nsfa (Vesicle-fusing ATPase), Danio rerio [B7ZV62]

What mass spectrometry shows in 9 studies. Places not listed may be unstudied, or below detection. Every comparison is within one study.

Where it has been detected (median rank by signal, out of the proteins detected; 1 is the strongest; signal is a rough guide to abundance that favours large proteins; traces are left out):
larval trunk — no. 66 of 5700 (1 study)
tectum and habenula — no. 74 of 720 (1 study)
telencephalon — no. 93 of 700 (1 study)
eye — no. 160 of 1700 (2 studies, 150 to 170)
medulla oblongata — no. 140 of 580 (1 study)
embryo — no. 1200 of 7700 (1 study)
sperm — no. 1300 of 4700 (1 study)
larva — no. 860 of 1300 (1 study)
atrium — no. 3200 of 5300 (1 study)

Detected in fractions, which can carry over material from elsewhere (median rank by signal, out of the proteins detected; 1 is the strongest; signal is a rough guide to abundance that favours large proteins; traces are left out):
retina photoreceptors, outer segments — no. 40 of 1000 (1 study)
brain, myelin — no. 66 of 480 (1 study)